## Oryctolagus cuniculus PTPA Serine/threonine-protein phosphatase 2A activator

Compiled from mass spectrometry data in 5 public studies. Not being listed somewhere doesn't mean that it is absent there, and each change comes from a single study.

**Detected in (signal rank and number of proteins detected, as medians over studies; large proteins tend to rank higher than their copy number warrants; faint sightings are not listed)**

• seminal plasma  rank 310 of 460 (1 study)
• liver (Oryctolagus cuniculus with Rabbit haemorrhagic disease virus)  rank 520 of 1200 (1 study)
• liver  rank 540 of 800 (3 studies, 540 to 600)
• heart left ventricle  rank 1300 of 4300 (1 study)